# thiI tRNA sulfurtransferase in Pseudomonas putida

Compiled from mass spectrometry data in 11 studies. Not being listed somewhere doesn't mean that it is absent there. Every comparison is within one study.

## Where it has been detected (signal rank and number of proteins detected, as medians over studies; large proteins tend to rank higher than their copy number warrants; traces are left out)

  cultured cells — no. 1000 of 2000 (10 studies, middle half 950 to 1200)

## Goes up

  engineered Pseudomonas putida KT2440 strain grown in M9 minimal medium; p-coumarate added to D-alanine and L-malate vs D-alanine and L-malate alone: 2.3x (n=3)
  Pseudomonas putida KT2440 strain HGL0496 cultured in M9 glucose medium; isoprenol vs no isoprenol: 1.6x (n=3)
  Pseudomonas putida KT2440 strain HGL0500 cultured in M9 glucose medium; isoprenol vs no isoprenol: 1.8x (n=3)
  Pseudomonas putida KT2440 strain HGL0638 cultured in M9 glucose medium; isoprenol vs no isoprenol: 1.5x (n=3)
  genome-reduced Pseudomonas putida KT2440 SEM1.4 cells grown on acetate minimal medium; acetate-evolved clone vs parental strain, both grown in 100 mM acetate: 1.9x (n=4)

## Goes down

  Pseudomonas putida KT2440 CRISPRi strains engineered for isoprenol production; CRISPRi PP_0368+PP_0528+PP_0812 vs control strain: 1.5x (n=3)
  Pseudomonas putida KT2440 CRISPRi strains engineered for isoprenol production; CRISPRi PP_0368+PP_0812+PP_0813+PP_0815 vs control strain: 1.6x (n=3)
  Pseudomonas putida KT2440 CRISPRi strains engineered for isoprenol production; CRISPRi PP_0751+PP_0815+PP_4189 vs control strain: 1.6x (n=3)
  Pseudomonas putida KT2440 CRISPRi strains engineered for isoprenol production; CRISPRi PP_0751+PP_4192 vs control strain: 1.6x (n=3); this study has 6 more such comparisons
  Pseudomonas putida KT2440 cells in early exponential growth; 0.2 mM NaF vs no NaF in crcB deletion: 1.5x (n=3)